== Equus caballus MYOM2 myomesin 2 ==

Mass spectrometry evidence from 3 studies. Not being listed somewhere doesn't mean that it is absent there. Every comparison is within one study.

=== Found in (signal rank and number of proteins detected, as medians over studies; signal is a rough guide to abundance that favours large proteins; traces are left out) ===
right ventricle  no. 13 of 4600 (1 study)
right atrium  no. 69 of 3900 (2 studies, 14 to 120)
left ventricle  no. 110 of 3600 (2 studies, 21 to 210)
left atrium  no. 140 of 3100 (3 studies, 13 to 170)